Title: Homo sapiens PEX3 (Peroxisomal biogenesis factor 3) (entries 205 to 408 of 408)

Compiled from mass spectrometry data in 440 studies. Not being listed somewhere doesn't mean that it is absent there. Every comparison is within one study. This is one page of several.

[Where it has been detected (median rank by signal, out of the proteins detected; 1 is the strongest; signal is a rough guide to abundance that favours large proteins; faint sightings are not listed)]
HaCaT cells — #4400 of 8400 (3 studies, 3300 to 5300)
OE33 cells — #3500 of 5500 (1 study)
liver sinusoidal endothelial cells — #4000 of 6800 (1 study)
UT-7 cells — #3700 of 5900 (1 study)
urothelial cells (Homo sapiens with BK polyomavirus) — #4200 of 7500 (1 study)
KM12L4a cells — #3600 of 5600 (1 study)
colon goblet cells — #4000 of 6800 (1 study)
lentoid bodies — #4500 of 8700 (1 study)
thoracic aorta — #4000 of 6800 (1 study)
MM.1S cells — #4100 of 7100 (2 studies, 3800 to 4400)
KG-1 cells — #3800 of 6000 (1 study)
urothelial cells — #4200 of 7500 (1 study)
SH-SY5Y cells — #4500 of 8600 (8 studies, middle half 4200 to 5000)
dermal microvascular endothelial cells — #4000 of 6700 (2 studies, 3200 to 4700)
RKO cells — #4100 of 7100 (4 studies, 3500 to 4800)
HEK293 cells — #4100 of 7200 (23 studies, middle half 3600 to 4400)
pancreatic stroma — #3600 of 5300 (1 study)
pericytes — #4000 of 6500 (1 study)
MCF7 and T47D cells — #4200 of 7400 (1 study)
NCI-H292 cells — #3800 of 6000 (1 study)
MD55A3 cells — #4300 of 7700 (1 study)
white matter — #4100 of 6900 (1 study)
HFFF-TERT fibroblasts (Homo sapiens with Human betaherpesvirus 5) — #4100 of 7000 (2 studies, 4100 to 4200)
SET-2 cells — #3800 of 5900 (1 study)
foreskin fibroblasts — #4700 of 9000 (1 study)
SD-1 cells — #3700 of 5700 (1 study)
differentiated neural progenitor cells — #3800 of 5900 (1 study)
T-ALL cells — #4300 of 7500 (1 study)
AMO-1 cells — #3600 of 5300 (1 study)
brain microvascular endothelial cells — #4000 of 6300 (2 studies, 3300 to 4600)
NALM-6 cells — #4500 of 8100 (1 study)
cancer-associated fibroblasts — #4100 of 6700 (2 studies, 4000 to 4200)
THP-1 cells — #4000 of 6200 (5 studies, 2600 to 4800)
leukemic stem/progenitor cells — #4500 of 7800 (1 study)
kidney tubulointerstitium — #4200 of 6800 (1 study)
SKOV3-IP1 cells — #4000 of 6300 (1 study)
SK-MEL-28 cells — #5300 of 11000 (1 study)
PNT1A cells — #3700 of 5300 (1 study)
pancreatic neuroendocrine neoplasm — #4300 of 7000 (1 study)
MelJuSo cells — #4200 of 6700 (1 study)
HUVEC-CS cells — #3900 of 5900 (1 study)
MFM223 and MDA-MB-231 cells — #4200 of 6900 (1 study)
MEG-01 cells — #4400 of 7300 (2 studies, 4000 to 4800)
naive T cells — #3800 of 5400 (1 study)
iPSC-derived endothelial cells — #4200 of 6700 (1 study)
ARPE-19 cells — #4700 of 8300 (1 study)
OCI-AML3 cells — #4000 of 6000 (1 study)
KG-1a cells — #4000 of 6000 (1 study)
exocrine pancreas parenchyma — #4000 of 5900 (1 study)
2-cell embryo — #4000 of 6100 (1 study)
HFFF2 cells (Homo sapiens with Human betaherpesvirus 5) — #4300 of 6800 (1 study)
SKM-1 cells — #4000 of 6000 (1 study)
cholangiocytes — #4500 of 7500 (1 study)
LS1034 cells — #4600 of 7900 (1 study)
microglia — #4500 of 7200 (1 study)
transplanted colon organoids — #4300 of 6700 (1 study)
HaCaT cells (Homo sapiens with Human alphaherpesvirus 1) — #4300 of 6600 (1 study)
pericytes (Homo sapiens with Human immunodeficiency virus 1 with Severe acute respiratory syndrome coronavirus 2) — #4300 of 6500 (1 study)
LP-1 cells — #4800 of 8100 (1 study)
pancreatic islets — #4400 of 6900 (1 study)
synovial fibroblasts — #4100 of 6000 (1 study)
liver metastasis — #4500 of 7000 (1 study)
RS4;11 cells — #4100 of 5800 (1 study)
SNU-423 cells — #4300 of 6600 (1 study)
mammary xenograft tumor (Homo sapiens with Mus musculus) — #4900 of 8300 (1 study)
HEL92.1.7 cells — #4100 of 5800 (1 study)
induced neurons — #5000 of 8700 (2 studies, 4300 to 5700)
jejunal mucosa — #4300 of 6400 (1 study)
D283 Med cells — #5300 of 9600 (1 study)
colon cancer cells — #4200 of 6100 (1 study)
embryoid bodies — #5300 of 9500 (1 study)
EA.hy926 cells — #4800 of 7900 (2 studies, 4200 to 5400)
Merkel cell carcinoma xenograft tumor (Homo sapiens with Mus musculus) — #5600 of 11000 (1 study)
NCI-H2030 cells — #4300 of 6200 (1 study)
glioma stem cells — #4600 of 7000 (3 studies, 2200 to 5100)
pericytes (Homo sapiens with Severe acute respiratory syndrome coronavirus 2) — #4400 of 6500 (1 study)
QBI-293 cells — #4600 of 7000 (1 study)
Flp-In 293 cells — #4800 of 7700 (1 study)
iPSC-derived neurons — #5000 of 8200 (2 studies, 4400 to 5600)
Mast97 cells — #5200 of 8700 (1 study)
DAOY cells — #4600 of 7000 (1 study)
1321N1 cells — #5800 of 11000 (1 study)
OPM-2 cells — #5100 of 8100 (1 study)
melanoma — #4900 of 7300 (1 study)
trophectoderm-like cells — #5300 of 8600 (1 study)
SK-N-BE(2) cells — #5000 of 7600 (1 study)
SaOS-2 cells — #4800 of 7000 (1 study)
TEX cells — #4700 of 6800 (1 study)
prostate cancer organoids — #4800 of 7100 (1 study)
lung — #5700 of 9800 (2 studies, 5500 to 5900)
mobilized peripheral blood CD34+ cells — #5300 of 8300 (1 study)
MAST109 cells — #5400 of 8700 (1 study)
iPSC-derived neural cells — #5300 of 8300 (1 study)
cardiac endothelial cells — #5400 of 8400 (1 study)
placenta barrier model — #5000 of 7200 (1 study)
LM2 cells — #5100 of 7400 (1 study)
lung endothelial cells — #5500 of 8500 (1 study)
fibroblasts (Homo sapiens with Murine respirovirus) — #5100 of 7300 (1 study)
aortic endothelial cells — #5500 of 8600 (1 study)
kidney endothelial cells — #5500 of 8500 (1 study)
H441 cells — #5300 of 7600 (1 study)
brain endothelial cells — #5600 of 8500 (1 study)
prefrontal cortex — #5700 of 8500 (1 study)
liver endothelial cells — #5700 of 8400 (1 study)
colorectal tumor — #6200 of 10000 (1 study)
blood outgrowth endothelial cells — #5700 of 8300 (1 study)

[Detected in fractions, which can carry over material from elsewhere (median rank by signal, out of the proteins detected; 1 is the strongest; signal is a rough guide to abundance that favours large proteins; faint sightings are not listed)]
HEK293T cells, SEC61b-positive ER membrane vesicles — #96 of 1700 (1 study)
HEK293T cells, REEP5-positive ER membrane vesicles — #450 of 3700 (1 study)
lung adenocarcinoma cell lines, membranes — #430 of 2200 (1 study)
PNT2 cells, membranes — #770 of 3000 (1 study)
Caco-2 cells, membranes — #720 of 2600 (1 study)
glioblastoma cells, mitochondria-associated membranes — #1300 of 7500 (1 study)
HEK293T cells, microsomes — #1300 of 6400 (1 study)
NB-EBC1 cells, plasma membrane — #1300 of 5000 (1 study)

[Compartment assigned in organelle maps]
peroxisome — U2OS cells, Flp-In 293 cells, MRC-5 cells, fibroblasts, HEK293 cells, SGBS adipocytes, THP-1 cells, iNeurons, CFBE41o- cells

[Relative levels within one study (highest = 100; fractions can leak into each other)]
SK-BR-3 cells 100, LCC2 cells 80, HCC70 cells 76, BT-549 cells 71, down to HCC1954 cells 55
MDA-MB-468 cells 100, MDA-MB-453 cells 85, BT-549 cells 77, MDA-MB-231 cells 71, down to SUM185PE cells 46
KYSE-270 cells 100, SU.86.86 cells 99, TT cells 70, COR-L24 cells 44
Caco-2 cells membranes 100, PNT2 cells membranes 89, SK-BR-3 cells membranes 36
HuH-1 cells 100, PLC/PRF/5 cells 85, Hep3B cells 67, Huh7 cells 63, down to PH5CH hepatocytes 29
NCI-H2030 cells 100, NCI-H1975 cells 99, A431 cells 95, Jurkat cells 86, down to SK-MEL-147 cells 44
MIA PaCa-2 cells 100, AsPC-1 cells 57, SW1990 cells 25, PANC-1 cells 7, down to Panc 10.05 cells 5
HuH-1 cells 100, PLC/PRF/5 cells 85, Hep3B cells 67, Huh7 cells 62, down to PH5CH-LTm cells 18
fractions of HEK293T cells: REEP5-positive ER membrane vesicles 100, microsomes 27, whole 9
fractions of HEK293T cells: SEC61b-positive ER membrane vesicles 100, microsomes 36, whole 13

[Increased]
migrasomes purified from human 786-O renal carcinoma cells; ITM2B knockdown vs control: 1.5× (n=3)
human A1847 ovarian cancer cells; dBET6-resistant vs parental: quantified only in dBET6-resistant (n=4)
human A1847 ovarian cancer cells; thalidomide-degrader-resistant vs parental: quantified only in Thal-resistant (n=4)
primary B cells isolated from human peripheral blood and cultured; EBV infection (4 days) vs uninfected: 1.3× (n=3)
human bone marrow-derived mesenchymal stromal cells expanded in culture; adipogenic differentiation (14 days) vs undifferentiated: 3.3× (n=5)
adipocytes differentiated in culture from stromal vascular fraction cells of human subcutaneous adipose tissue; rosiglitazone vs solvent control: 2.6× (n=7)
human HFF-1 foreskin fibroblasts; HCMV infection (48 h) vs mock, in wild-type cells: 1.6× (n=4)
human HFF-1 foreskin fibroblasts; HCMV infection (72 h) vs mock, in wild-type cells: 1.9× (n=4)
human HFF-1 foreskin fibroblasts; HCMV infection (72 h) vs mock, in ZAP knockout cells: 1.7× (n=4)
day-12 induced neurons derived from human H9 embryonic stem cells; ATG12 knockout vs wild type: 1.6× (n=3)
human Ff-I01 iPSCs differentiated into hepatocyte-like cells in 2D culture; day 13 of differentiation vs day 0 iPSCs: 2× (n=3)
human Ff-I01 iPSCs differentiated into hepatocyte-like cells in 2D culture; day 17 of differentiation vs day 0 iPSCs: 2.9× (n=2)
human Ff-I01 iPSCs differentiated into hepatocyte-like cells in 2D culture; day 21 of differentiation vs day 0 iPSCs: 2.1× (n=3)
human LM3 hepatocellular carcinoma cells; MALAT1 knockdown vs negative control: 1.6× (n=3)
human LNCaP cells; compound T (48 h) vs DMSO: 1.7× (n=3)
membrane proteins from human lung adenocarcinoma cell lines; CL1-5 cell line vs CL1-0 cell line: 1.6× (n=3)
human high-grade serous ovarian cancer cells; BCL2 inhibitor (72 h) vs DMSO: 2.6× (n=3)
human PANC-1 pancreatic cancer cells; PRLX-93936 (500 nM, 10 h) vs DMSO: 1.6× (n=3)
human PaTu-8902 pancreatic cancer cells; 500 nM brequinar (7 days) vs DMSO: 1.5× (n=3)
human PaTu-8902 pancreatic cancer cells; 5 uM brequinar (7 days) vs DMSO: 1.4× (n=3)
human RC-K8 lymphoma cell clones; ZNF217 knockout vs wild type: 1.3× (n=4)
human ReNcell neural stem cells differentiated into neurons; day 18 vs day 0 of neuronal induction, 3D culture: 1.4× (n=2)
human RPE1 cells arrested in G1 with palbociclib; enlarged cells vs contact-inhibited cells, both in palbociclib for 6 days: 1.4× (n=3)
in vitro differentiated human SGBS adipocytes; rosiglitazone vs DMSO (4 days): 1.6× (n=4)
in vitro differentiated human SGBS adipocytes; 10 µM TBBPS vs DMSO (4 days): 1.7× (n=4)
in vitro differentiated human SGBS adipocytes; 10 µM TCBPS vs DMSO (4 days): 1.6× (n=4)
in vitro differentiated human SGBS adipocytes; rosiglitazone vs DMSO (8 days): 2× (n=3); this study has 2 more such comparisons
human SH-SY5Y neuroblastoma cells; retinoic acid in 10% FBS for 6 days vs undifferentiated: 6.5× (n=3)
human SH-SY5Y neuroblastoma cells; retinoic acid then retinoic acid plus TPA in 3% FBS for 6 days vs undifferentiated: 4.1× (n=3)
human SK-N-BE2 neuroblastoma cells; VZV infection (30 h) vs uninfected: quantified only in VZV 30 h (n=4)
PMA-differentiated human THP-1 macrophages vs human THP-1 cells; PMA-differentiated M0 macrophages vs undifferentiated THP-1 monocytes: 1.8× (n=3)
human U251 glioblastoma cells under continuous temozolomide treatment; temozolomide for 6 days vs untreated: 1.7× (n=5)
tissue-engineered human veins; reconditioning with whole blood vs decellularized: 1.3× (n=15)

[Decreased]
human neural stem cells differentiated in culture for 14 days vs human neural stem cells in culture; 14 days of differentiation (PBS) vs undifferentiated: 2.1× (n=3)
embryoid bodies differentiated from human hi12 iPSCs vs human hi12 induced pluripotent stem cells; embryoid bodies vs iPSCs: 1.4× (n=3)
human HCT116 colon cancer cells; 40 µM berberine vs DMSO control: quantified only in control (n=3, technical repeats)
human HCT116 cells with auxin-inducible degron-tagged UPF1; auxin-induced UPF1 depletion (18 h) vs DMSO: 1.5× (n=5)
human HCT116 cells with auxin-inducible degron-tagged UPF1; auxin-induced UPF1 depletion (24 h) vs DMSO: 1.7× (n=4)
human HCT116 cells; indisulam (24 h) vs DMSO: 2.2× (n=6)
human HEK293 cells; MFN2 knockout vs wild type: 1.6× (n=5)
human HEK293T cells; chronic heat stress 39 °C for 1 day vs 37 °C, wild type: 1.6× (n=3)
human HEK293T cells; chronic heat stress 39 °C for 4 days vs 37 °C, Hsp90α knockout: 1.5× (n=3)
3D spheroids of primary human hepatocytes; serum-free substitute vs fetal bovine serum at seeding, 3 weeks culture: 1.5× (n=4)
human HT-29 colorectal adenocarcinoma cells; 25 µM mitragynine (24 h) vs DMSO vehicle: quantified only in vehicle control (n=5)
H9 human embryonic stem cells differentiating into induced neurons by NGN2 induction; day 4 vs day 0 of neuronal differentiation: 1.9× (n=2)
H9 human embryonic stem cells differentiating into induced neurons by NGN2 induction; day 6 vs day 0 of neuronal differentiation: 1.8× (n=2)
H9 human embryonic stem cells differentiating into induced neurons by NGN2 induction; day 8 vs day 0 of neuronal differentiation: 1.5× (n=2)
H9 human embryonic stem cells differentiating into induced neurons by NGN2 induction; day 10 vs day 0 of neuronal differentiation: 1.5× (n=2)
H9 human embryonic stem cells differentiating into induced neurons by NGN2 induction; day 12 vs day 0 of neuronal differentiation: 1.6× (n=2)
human induced pluripotent stem cells 201B7 vs human dermal fibroblasts HDF1388 in culture; iPSC 201B7 vs parental dermal fibroblasts: 1.8× (n=3)
human KOLF2.1J iPSCs differentiated into neurons in culture; day 3 of neuronal differentiation vs undifferentiated iPSCs: 1.6× (n=5)
human KOLF2.1J iPSCs differentiated into neurons in culture; day 7 of neuronal differentiation vs undifferentiated iPSCs: 1.7× (n=5)
human KOLF2.1J iPSCs differentiated into neurons in culture; day 10 of neuronal differentiation vs undifferentiated iPSCs: 1.9× (n=5)
human KOLF2.1J iPSCs differentiated into neurons in culture; day 14 of neuronal differentiation vs undifferentiated iPSCs: 1.8× (n=5); this study has 2 more such comparisons
human MCF7 breast cancer cells; tamoxifen-resistant (TAMR) vs parental, both serum-starved and unstimulated: 1.5× (n=3)
human SH-SY5Y neuroblastoma cells; differentiated vs undifferentiated, wild type: 3.1× (n=3)
human SK-N-BE2 neuroblastoma cells expressing Cas9; MPP8 knockout vs non-targeting control: quantified only in NTC control (n=3)
human SKOV3-IP1 ovarian cancer cells; 500 nM decitabine vs untreated: 1.7× (n=3)
human SW1222 colorectal cancer cells; acidic pH 6.4 vs pH 7.4, both in hypoxia: 1.6× (n=3)

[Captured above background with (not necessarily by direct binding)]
anti-FLAG pull-downs from human Flp-In T-REx HEK293 cells inducibly expressing V5-FLAG-tagged GCase or empty vector; wild-type GCase pull-down vs empty vector control: 8× (n=2)
anti-FLAG pull-downs from human Flp-In T-REx HEK293 cells inducibly expressing V5-FLAG-tagged GCase or empty vector; E326K GCase pull-down vs empty vector control: 7.6× (n=2)
anti-FLAG pull-downs from human Flp-In T-REx HEK293 cells inducibly expressing V5-FLAG-tagged GCase or empty vector; L444P GCase pull-down vs empty vector control: 5.8× (n=2)
anti-GFP pull-downs from human HEK293 cells; GFP-NRBP1 pull-down vs wild-type cells (no GFP), untreated: 2.7× (n=5, technical repeats)
anti-FLAG pull-downs from mitochondria of human HEK293T cells; TOMM22-FLAG pull-down vs empty vector pull-down: 4× (n=4)
human HEK293T cells expressing EMC3-mScarlet epitope-tag constructs; ER-tag anti-HA IP vs control-tag IP: quantified only in ER IP (n=3)
anti-GFP pull-downs from human HEK293T cells transfected with GFP constructs; BBS6-GFP pull-down vs GFP alone: quantified only in BBS6 bait (n=4)
BioID proximity-labelled proteins from human T-REx HEK293 cells; NS2A BioID vs negative control: 13× (n=3)
streptavidin pull-downs from human U2OS Flp-In T-REx cells expressing TurboID fusions, induced with tetracycline for 24 h; TurboID-Δ133p53β pull-down vs TurboID alone: quantified only in Δ133p53β (n=3)
APEX2 proximity-labelling streptavidin pull-downs from human U2OS Flp-In T-REx cells expressing mitochondria-anchored FRB-FIS1; APEX2-ULK1-K46I vs APEX2 alone, both tethered to mitochondria: 3.8× (n=3)

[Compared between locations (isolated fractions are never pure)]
Homo sapiens A549 cells; late vs early endosomes, infected without amphotericin B: 2.5× lower (n=3)
Homo sapiens CD4+ T cells; membrane/organelle fraction vs cytosol, resting cells: 4.7× higher (n=3)
Homo sapiens; foreskin fibroblasts vs HS980 embryonic stem cells: 1.3× higher (n=3)
Homo sapiens foreskin fibroblasts; nuclear vs cytoplasmic fraction, mock-infected: 2.8× higher (n=3)
human HEK293T cells expressing cleavable epitope-tagged REEP5; microsomes vs cell lysate: 2.9× higher (n=3)
human HEK293T cells expressing cleavable epitope-tagged SEC61b; microsomes vs cell lysate: 2.6× higher (n=3)
Homo sapiens; HepG2 cells vs PH5CH hepatocytes: 2× higher (n=3)
Homo sapiens; liver sinusoidal endothelial cells vs hepatocytes: 5× lower (n=3)
extracellular vesicles from human MDA-MB-231 breast cancer cells; MoVes vs small EVs: quantified only in MoVes (n=3)

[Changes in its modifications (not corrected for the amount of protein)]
S201 phosphorylation (P56589): human MIA PaCa-2 pancreatic cancer cells; MRTX1257 (24 h) vs DMSO: 3.6× higher (n=4)